== Crooked neck protein, putative / cell cycle protein (At5g41770) in Arabidopsis thaliana ==

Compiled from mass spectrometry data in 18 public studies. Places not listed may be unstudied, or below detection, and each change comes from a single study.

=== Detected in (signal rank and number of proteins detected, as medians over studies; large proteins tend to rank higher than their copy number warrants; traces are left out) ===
mature pollen | #1700 of 3700 (1 study)
seed | #2900 of 7800 (1 study)
whole plant | #3100 of 6500 (3 studies, 2500 to 3200)
leaf | #2600 of 4300 (1 study)
root | #3300 of 7100 (4 studies, 2300 to 4500)
seedling | #3300 of 6100 (3 studies, 2200 to 3500)

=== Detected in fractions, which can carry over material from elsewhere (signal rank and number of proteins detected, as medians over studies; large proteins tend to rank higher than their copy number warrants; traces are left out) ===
leaf nuclei, nuclear extract | #190 of 1600 (1 study)
inflorescence, nuclei-enriched extract | #330 of 3200 (1 study)
cultured cells, clathrin-coated vesicles | #850 of 3400 (1 study)
seed, monosomes | #1200 of 5900 (1 study)
seed, polysomes | #1900 of 6400 (1 study)

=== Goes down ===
48 h white light vs 0 h (etiolated) — whole seedlings of Arabidopsis thaliana Col-0 grown 3 days in the dark — 2.7x (n=3)
72 h white light vs 0 h (etiolated) — whole seedlings of Arabidopsis thaliana Col-0 grown 3 days in the dark — 2.3x (n=3)
96 h white light vs 0 h (etiolated) — whole seedlings of Arabidopsis thaliana Col-0 grown 3 days in the dark — 2.9x (n=3)
nitrogen starvation vs control with nitrogen, in atg5 knockout — Arabidopsis thaliana plants — 1.6x (n=4)